Neurospora crassa NCU02007 Iron-sulfur cluster biosynthesis protein Isd11 [Q7SFM5]

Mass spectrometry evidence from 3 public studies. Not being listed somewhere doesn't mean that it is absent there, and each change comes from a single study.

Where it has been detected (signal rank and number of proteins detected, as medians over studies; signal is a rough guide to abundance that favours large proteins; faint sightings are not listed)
cultured cells  #1300 of 3200 (2 studies, 1100 to 1500)
conidia  #1900 of 3600 (1 study)
mycelium  #2100 of 3600 (1 study)